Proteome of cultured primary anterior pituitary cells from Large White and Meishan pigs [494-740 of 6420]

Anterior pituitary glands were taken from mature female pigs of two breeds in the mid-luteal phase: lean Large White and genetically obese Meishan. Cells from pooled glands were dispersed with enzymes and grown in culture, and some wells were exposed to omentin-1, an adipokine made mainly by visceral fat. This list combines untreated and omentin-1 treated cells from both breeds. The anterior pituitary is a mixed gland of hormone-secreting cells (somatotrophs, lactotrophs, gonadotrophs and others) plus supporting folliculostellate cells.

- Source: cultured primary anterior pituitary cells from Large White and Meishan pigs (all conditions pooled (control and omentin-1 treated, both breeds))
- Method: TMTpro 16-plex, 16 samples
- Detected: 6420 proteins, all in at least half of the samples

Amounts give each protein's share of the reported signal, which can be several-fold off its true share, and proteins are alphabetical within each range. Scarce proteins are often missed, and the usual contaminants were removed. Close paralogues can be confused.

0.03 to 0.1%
- A0A5G2QCF0 – Trans-Golgi network integral membrane protein 2
- ABCB8 – Mitochondrial potassium channel ATP-binding subunit [A0A480MTR8]
- ACADL – Long-chain specific acyl-CoA dehydrogenase, mitochondrial [P79274]
- ACADM – Medium-chain specific acyl-CoA dehydrogenase, mitochondrial [P41367]
- ACAT1 – Acetyl-CoA acetyltransferase, mitochondrial [I3LP02]
- ACSF3 – Acyl-CoA synthetase family member 3 [A0A286ZYB0]
- ACSL1 – Long-chain-fatty-acid--CoA ligase [A0A287AIP7]
- ACSL3 – long-chain-fatty-acid--CoA ligase [A0A4X1U913]
- ACSS3 – Acyl-CoA synthetase short-chain family member 3, mitochondrial [A0A287B4R8]
- ADAM9 – ADAM metallopeptidase domain 9 [F1RZL4]
- ADGRL2 – Adhesion G protein-coupled receptor L2 [A0A8D1NTY0]
- AFDN – Afadin, adherens junction formation factor [A0A286ZM64]
- AKR1A1 – Aldo-keto reductase family 1 member A1 [P50578]
- ALCAM – CD166 antigen [A0A5K1UB60]
- ALDH4A1 – Multifunctional fusion protein [A0A8W4FR13]
- AP3B1 – AP-3 complex subunit beta [F1S2G1]
- AP3D1 – Adaptor related protein complex 3 subunit delta 1 [A0A5G2R519]
- APLP2 – Amyloid beta like protein 2 [A0A287A5V7]
- APP – Amyloid-beta precursor protein [P79307]
- ARHGDIA – Rho GDP-dissociation inhibitor 1 [E7EI20]
- ASNS – Asparagine synthetase [glutamine-hydrolyzing] [F6Q1M2]
- ASPH – Aspartate beta-hydroxylase [A0A287AT82]
- ATL3 – Atlastin GTPase 3 [A0A5G2QCA3]
- ATP5MG – ATP synthase subunit [F1SAK7]
- ATP6V0D1 – V-type proton ATPase subunit [A0A5G2QDQ1]
- ATP6V1A – V-type proton ATPase catalytic subunit A [Q29048]
- ATP8B1 – Phospholipid-transporting ATPase [F1SM35]
- AXL – receptor protein-tyrosine kinase [A0A8W4FKK7]
- BGN – Biglycan [Q9GKQ6]
- C7H6orf132 – Chromosome 7 C6orf132 homolog [A0A286ZRH1]
- CACNA2D1 – Calcium voltage-gated channel auxiliary subunit alpha2delta 1 [A0A287BIN3]
- CAPN1 – Calpain-1 catalytic subunit [P35750]
- CAPN2 – Calpain-2 catalytic subunit [P43367]
- CAPZA1 – F-actin-capping protein subunit alpha-1 [A0PFK5]
- CCN1 – CCN family member 1 [A0A5G2QS80]
- CCT6A – T-complex protein 1 subunit zeta [I3L9J4]
- CD109 – CD109 antigen isoform 1 preproprotein [K7GKY0]
- CDCP1 – CUB domain containing protein 1 [F1SRD0]
- CHCHD3 – Coiled-coil-helix-coiled-coil-helix domain containing 3 [F1SNF6]
- CHGA – Chromogranin-A [F1SD66]
- CLIC1 – Chloride intracellular channel protein [A0A4X1VDN4]
- CLPP – ATP-dependent Clp protease proteolytic subunit [A0A286ZRL1]
- CLPTM1 – CLPTM1 regulator of GABA type A receptor forward trafficking [A0A286ZY44]
- CNDP2 – Cytosolic non-specific dipeptidase [F1SNL7]
- CNN3 – Calponin [A0A5G2QAL2]
- COLGALT1 – procollagen galactosyltransferase [A0A287AXP9]
- COX5A – Cytochrome c oxidase subunit 5A, mitochondrial [F1SJ34]
- CPOX – coproporphyrinogen oxidase [F1SK95]
- CROT – Carnitine O-octanoyltransferase [A0A287B7Y5]
- CRYAB – Alpha-crystallin B chain [Q7M2W6]
- CSDE1 – Cold shock domain containing E1 [A0A287B2T9]
- CSNK2A1 – non-specific serine/threonine protein kinase [A0A4X1SPI6]
- CTRB2 – Peptidase S1 domain-containing protein [I3LJ52]
- CYP20A1 – Cytochrome P450 family 20 subfamily A member 1 [A0A287AY02]
- DAP3 – Small ribosomal subunit protein mS29 [A0A5G2QZ25]
- DARS1 – Aspartate--tRNA ligase, cytoplasmic [A0A8W4FEH7]
- DCTN1 – Dynactin subunit 1 [A0A287B8J2]
- DDX1 – ATP-dependent RNA helicase [F1SCS1]
- DDX5 – Probable ATP-dependent RNA helicase DDX5 [A0A287AHW6]
- DHX30 – ATP-dependent RNA helicase DHX30 [F1SLI4]
- DNAJC10 – DnaJ homolog subfamily C member 10 [A0A8D1GCI9]
- DNAJC13 – DnaJ heat shock protein family (Hsp40) member C13 [A0A286ZQV5]
- DPYSL2 – Dihydropyrimidinase-related protein 2 [A0A4X1VC81]
- EEA1 – Early endosome antigen 1 [A0A5G2RJ76]
- EEF1B – Elongation factor 1-beta [P29412]
- EEF1G – Elongation factor 1-gamma [Q29387]
- EHD1 – EH domain containing 1 [A0A5G2RHH2]
- EHD2 – EH domain containing 2 [I3LD72]
- EIF3L – Eukaryotic translation initiation factor 3 subunit L [A0A287BK74]
- EIF4G2 – Eukaryotic translation initiation factor 4 gamma 2 [A0A4X1TP96]
- EIF5A – Eukaryotic translation initiation factor 5A-1 [A0A287B356]
- EIF5B – Eukaryotic translation initiation factor 5B [F1STE8]
- ENPP3 – Ectonucleotide pyrophosphatase/phosphodiesterase family member 3 [K7GMV8]
- ERGIC1 – Endoplasmic reticulum-Golgi intermediate compartment protein [A0A8D0U9W6]
- ERMP1 – Endoplasmic reticulum metallopeptidase 1 [F1SMM0]
- ERO1A – ERO1-like protein alpha [B6CVD7]
- ETFA – Electron transfer flavoprotein subunit alpha [A0A286ZRJ3]
- ETFB – Electron transfer flavoprotein subunit beta [Q6UAQ8]
- F11R – Junctional adhesion molecule A [B2ZI35]
- F1SSA6 – Myosin motor domain-containing protein
- F3 – Tissue factor [I3LE68]
- FAM107A – Actin-associated protein FAM107A [A0A5G2R7E3]
- FAM162A – Protein FAM162A [A0A8D0PQ51]
- FARP1 – FERM, ARHGEF and pleckstrin domain-containing protein 1 [A0A5G2QPS5]
- FKBP9 – peptidylprolyl isomerase [I3LRT6]
- FLOT1 – Flotillin-1 [Q767L6]
- FUT8 – Alpha-(1,6)-fucosyltransferase [F1SA54]
- G6PD – Glucose-6-phosphate 1-dehydrogenase [A0A8W4FNL6]
- GALNT7 – Polypeptide N-acetylgalactosaminyltransferase [F1RIZ9]
- GFPT1 – glutamine--fructose-6-phosphate transaminase (isomerizing) [F1SPM6]
- GNA13 – G protein subunit alpha 13 [A0A287A853]
- GNAS – GNAS complex locus [A5GFT9]
- GOLM2 – Protein GOLM2 [A0A5G2R207]
- GRSF1 – G-rich RNA sequence binding factor 1 [F1RUP2]
- H2AX – Histone H2A [A0A5G2QMX0]
- HDGF – Heparin binding growth factor [A0A5G2QFP2]
- HIBADH – 3-hydroxyisobutyrate dehydrogenase, mitochondrial [F1SHU0]
- HNRNPA1 – Heterogeneous nuclear ribonucleoprotein A1 [A0A4X1W4Q9]
- HNRNPAB – RRM domain-containing protein [A0A287BMB6]
- HNRNPC – Heterogeneous nuclear ribonucleoprotein C [I3LK71]
- HNRNPF – Heterogeneous nuclear ribonucleoprotein F [F1RG16]
- HNRNPK – Heterogeneous nuclear ribonucleoprotein K [A0A4X1UTE2]
- HNRNPL – Heterogeneous nuclear ribonucleoprotein L [A0A287AJX7]
- HNRNPR – Heterogeneous nuclear ribonucleoprotein R [M3V815]
- HNRNPUL2 – Heteroous nuclear ribonucleoprotein U like 2 [A0A287APR9]
- HSDL2 – Hydroxysteroid dehydrogenase-like protein 2 [A0A5G2R0Z8]
- HSPH1 – Heat shock protein 105 kDa [F1RST0]
- HUWE1 – HECT-type E3 ubiquitin transferase [K7GNJ7]
- IARS1 – isoleucine--tRNA ligase [I3LAT6]
- IDH1 – Isocitrate dehydrogenase [A0A287B465]
- IDH3A – Isocitrate dehydrogenase [NAD] subunit alpha, mitochondrial [P56471]
- ILF2 – Interleukin enhancer-binding factor 2 [K7GS49]
- IQGAP3 – IQ motif containing GTPase activating protein 3 [A0A481A732]
- LAMA4 – Laminin subunit alpha 4 [F1RZM4]
- LGALS1 – Galectin-1 [Q49I35]
- LGALS3 – Galectin [A0A8D1I2F1]
- LIMA1 – LIM domain and actin-binding protein 1 [B0KYV5]
- LMNB2 – Lamin B2 [A0A287ADV8]
- LOC100522401 – FAM21/CAPZIP domain-containing protein [A0A5G2QJ50]
- LOC106504545 – Serpin domain-containing protein [F1SCC9]
- MACROH2A1 – Core histone macro-H2A [A0A287B3D7]
- MAN1A2 – alpha-1,2-Mannosidase [A0A480JM90]
- MAPK1 – Mitogen-activated protein kinase [A0A8W4FG96]
- MARCKS – Myristoylated alanine-rich C-kinase substrate [A0A287BRL8]
- MATR3 – Matrin 3 [A0A286ZWJ3]
- MCM2 – DNA replication licensing factor MCM2 [F1SPF3]
- MCM3 – DNA replication licensing factor MCM3 [I3L7E5]
- MCM4 – DNA replication licensing factor MCM4 [F1RSE7]
- MPDZ – Multiple PDZ domain crumbs cell polarity complex component [A0A286ZTD2]
- MRPL39 – Mitochondrial ribosomal protein L39 [A0A287BI43]
- MRPS22 – Mitochondrial ribosomal protein S22 [A0A287AQT5]
- MRPS5 – Small ribosomal subunit protein uS5m [F1SU66]
- MRPS9 – 28S ribosomal protein S9, mitochondrial [I3LU08]
- MT-CO2 – Cytochrome c oxidase subunit 2 [P50667]
- MTOR – Serine/threonine-protein kinase mTOR [F1RHR8]
- MYO18A – Myosin XVIIIA [A0A287APV2]
- MYO1E – Myosin IE [A0A5G2R8T3]
- NAALADL2 – Inactive N-acetylated-alpha-linked acidic dipeptidase-like protein 2 [A0A480QLP9]
- NAPA – NSF attachment protein alpha [A0A5G2QNT7]
- NARS1 – Asparagine--tRNA ligase, cytoplasmic [F1S1X3]
- NAXD – ATP-dependent (S)-NAD(P)H-hydrate dehydratase [A0A480VIL3]
- NCAM1 – Neural cell adhesion molecule 1 [K7GPB6]
- NCEH1 – Neutral cholesterol ester hydrolase 1 [A0A287A310]
- NCLN – Nicalin [F1S8E9]
- NCSTN – Nicastrin [A0A286ZSI3]
- NDUFA10 – NADH dehydrogenase [ubiquinone] 1 alpha subcomplex subunit 10, mitochondrial [A0A8W4FPJ5]
- NDUFA13 – NADH dehydrogenase [ubiquinone] 1 alpha subcomplex subunit 13 [A0A8D1NRT6]
- NDUFB10 – NADH dehydrogenase [ubiquinone] 1 beta subcomplex subunit 10 [I3LDC3]
- NDUFV1 – NADH dehydrogenase [ubiquinone] flavoprotein 1, mitochondrial [A0A4X1SZP7]
- NDUFV2 – NADH dehydrogenase [ubiquinone] flavoprotein 2, mitochondrial [A0A287BG40]
- NES – Nestin [I3LNY6]
- NHERF1 – Na(+)/H(+) exchange regulatory cofactor NHE-RF [B8XH67]
- NLN – Neurolysin, mitochondrial [Q02038]
- NONO – Non-POU domain containing octamer binding [A0A287BK25]
- NPTN – Neuroplastin [F1SIC5]
- OS9 – Endoplasmic reticulum lectin [A0A287A8P0]
- PACSIN2 – Protein kinase C and casein kinase substrate in neurons 2 [A0A480MPL1]
- PAK2 – non-specific serine/threonine protein kinase [F1SQW0]
- PARK7 – protein deglycase [Q0R678]
- PARP1 – Poly [ADP-ribose] polymerase [I3LDH3]
- PBXIP1 – PBX homeobox interacting protein 1 [F1RGP4]
- PCNA – Proliferating cell nuclear antigen [A0A8W4FQE3]
- PDHX – Dihydrolipoamide acetyltransferase component of pyruvate dehydrogenase complex [A0A5G2QSG9]
- PDK3 – Protein-serine/threonine kinase [A0A287AHT1]
- PDPR – Pyruvate dehydrogenase phosphatase regulatory subunit [A0A287AAG7]
- PEBP1 – Phosphatidylethanolamine-binding protein 1 [A0A4X1TTH9]
- PFKL – ATP-dependent 6-phosphofructokinase [A0A480K104]
- PIGS – GPI transamidase component PIG-S [I3LLF3]
- PITPNB – Phosphatidylinositol transfer protein beta isoform [A0A5G2QMX1]
- PLOD2 – procollagen-lysine 5-dioxygenase [F1SKE2]
- PLXNA1 – Plexin A1 [A0A287A6D8]
- PMPCB – Mitochondrial-processing peptidase subunit beta [A0A480T8S4]
- PPA2 – inorganic diphosphatase [I3LFE8]
- PPIB – Peptidyl-prolyl cis-trans isomerase [A0A286ZW70]
- PRDX2 – Peroxiredoxin-2 [P52552]
- PRDX6 – Peroxiredoxin-6 [Q9TSX9]
- PREP – Prolyl endopeptidase [P23687]
- PRMT1 – type I protein arginine methyltransferase [F1RHU6]
- PSMC2 – 26S proteasome regulatory subunit 7 [A0A4X1VCL1]
- PSMC3 – Proteasome 26S subunit, ATPase 3 [A0A8W4FR49]
- PSMC4 – 26S proteasome regulatory subunit 6B [A0A4X1SRU3]
- PSMC5 – 26S proteasome regulatory subunit 8 [P62197]
- PSMD1 – 26S proteasome non-ATPase regulatory subunit 1 [F1SMW9]
- PSMD11 – 26S proteasome non-ATPase regulatory subunit 11 [F1RKW8]
- PSMD3 – 26S proteasome non-ATPase regulatory subunit 3 [F1RXA7]
- PTGES2 – Prostaglandin E synthase 2 [F1RRY6]
- PTGFRN – Prostaglandin F2 receptor inhibitor [F1SAY0]
- PTPRF – protein-tyrosine-phosphatase [A0A287A7L8]
- PTPRJ – protein-tyrosine-phosphatase [A0A287B2T2]
- RAB11B – Ras-related protein Rab-11B [F2Z5J9]
- RAB14 – Ras-related protein Rab-14 [Q52NJ6]
- RAB6A – RAB6A, member RAS onco family [A0A5G2QXM7]
- RAB7A – Ras-related protein Rab-7a [A0A286ZMP2]
- RALA – RAS like proto-oncogene A [I3LAJ6]
- RCN2 – Reticulocalbin 2 [F1SJ93]
- REEP5 – Receptor expression-enhancing protein [F1RLG5]
- ROCK2 – Rho-associated protein kinase 2 [M3TYT0]
- RPL4 – Large ribosomal subunit protein uL4 [A0A8D1S998]
- RPL5 – Large ribosomal subunit protein uL18 [A0A4X1U3N9]
- RPL7A – 60S ribosomal protein L7a [A0A287BM53]
- RPLP0 – Large ribosomal subunit protein uL10 [Q29214]
- RPS15A – Small ribosomal subunit protein uS8 [A0A287ADE6]
- RPS3A – Small ribosomal subunit protein eS1 [A0A4X1SK65]
- SCARB2 – Lysosome membrane protein 2 [F1RYT3]
- SEC61A1 – Protein transport protein Sec61 subunit alpha isoform 1 [A0A287AYT7]
- SEL1L – SEL1L adaptor subunit of ERAD E3 ubiquitin ligase [A0A4X1SYF7]
- SERPINE2 – Serpin family E member 2 [A0A5K1UAD0]
- SF3B2 – Splicing factor 3B subunit 2 [F1RU38]
- SF3B3 – Splicing factor 3B subunit 3 [I3LSJ4]
- SFN – Stratifin [F1STR9]
- SFXN1 – Sideroflexin-1 [A5A761]
- SLC25A12 – Calcium-binding mitochondrial carrier protein Aralar1 [F1S086]
- SLC4A7 – Anion exchange protein [A0A286ZI11]
- SMC1A – Structural maintenance of chromosomes protein [F2Z5A8]
- SMC3 – Structural maintenance of chromosomes protein [A0A8W4FFA1]
- SMPDL3B – Sphingomyelin phosphodiesterase acid like 3B [A0A287BJW1]
- SPARCL1 – SPARC like 1 [A0A286ZRX5]
- SRPRA – SRP receptor subunit alpha [A0A5G2RH65]
- SSR4 – Translocon-associated protein subunit delta [K7GK90]
- STT3A – Dolichyl-diphosphooligosaccharide--protein glycosyltransferase subunit STT3A [A0A286ZVL5]
- STXBP2 – Syntaxin-binding protein 2 [A0A5G2QA44]
- SUB1 – Activated RNA polymerase II transcriptional coactivator p15 [A0A8D0WDE3]
- SUCLG1 – Succinate--CoA ligase [ADP/GDP-forming] subunit alpha, mitochondrial [O19069]
- SUN2 – Sad1 and UNC84 domain containing 2 [A0A8W4FNM2]
- TALDO1 – Transaldolase [Q29593]
- TARS1 – threonine--tRNA ligase [F1SP18]
- TCIRG1 – V-type proton ATPase subunit a [A0A8X9AEU4]
- TCP1 – T-complex protein 1 subunit alpha [A0A8D1DJI5]
- THRAP3 – Thyroid hormone receptor-associated protein 3 [A0A4X1VYM7]
- TM9SF4 – Transmembrane 9 superfamily member [A0A287BSC9]
- TMOD3 – Tropomodulin 3 [Q9N0Y9]
- TOP1 – DNA topoisomerase I [I3LHM3]
- TOP2B – DNA topoisomerase 2 [A0A5G2R5Z1]
- TPM4 – Tropomyosin alpha-4 chain [P67937]
- TRMT10C – tRNA methyltransferase 10 homolog C [F1SL15]
- TUBB4B – Tubulin beta 4B class IVb [A0A287A217]
- UAP1 – UDP-N-acetylglucosamine pyrophosphorylase 1 [A0A480KKH4]
- UPF1 – UPF1 RNA helicase and ATPase [A0A286ZYJ8]
- UQCRFS1 – Ubiquinol-cytochrome c reductase, Rieske iron-sulfur polypeptide 1 [F1RNZ1]
- USP9X – ubiquitinyl hydrolase 1 [A0A287ACW6]
- UXS1 – UDP-glucuronic acid decarboxylase 1 [F1SU22]
- VARS1 – Valine--tRNA ligase [A0A287BPW4]
- VAT1 – Synaptic vesicle membrane protein VAT-1 homolog [I3L9V2]
- WASHC4 – WASH complex subunit 4 [F1SG40]
- XPO1 – Exportin 1 [A0A4X1WBE0]
- XPO5 – Exportin 5 [A0A8W4FH88]
- YARS1 – Tyrosine--tRNA ligase [I3L804]